== Staphylococcus aureus phoH (PhoH-like protein) ==

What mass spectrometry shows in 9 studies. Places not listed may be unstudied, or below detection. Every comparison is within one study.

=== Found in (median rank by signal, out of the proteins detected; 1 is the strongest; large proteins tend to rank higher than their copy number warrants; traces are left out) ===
  cultured cells; no. 620 of 1300 (8 studies, middle half 490 to 800)

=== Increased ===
  6 µM L15 (5 h) vs DMSO, in Staphylococcus aureus USA300 Lac (JE2) cells: 1.9-fold (n=4)
  16 h vs 3 h of growth, in secreted proteins from Staphylococcus aureus USA300 LAC cultures grown in TSB: 2-fold (n=4)
  cefazolin (16 µg/mL) vs untreated, in Staphylococcus aureus USA300 JE2 cultures in BHI broth: 2.2-fold (n=3)
  growth on bovine serum vs growth on BHI, in Staphylococcus aureus JE2 (MRSA) cultures grown on agar: 1.6-fold (n=5)

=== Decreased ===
  6 h vs 3 h of growth, in secreted proteins from Staphylococcus aureus USA300 LAC cultures grown in TSB: 1.9-fold (n=4)

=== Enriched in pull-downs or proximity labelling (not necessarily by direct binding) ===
  PL11 probe enrichment vs DMSO, in probe-labelled proteins enriched from live Staphylococcus aureus USA300 TnpdxS cells: 2.5-fold (n=3)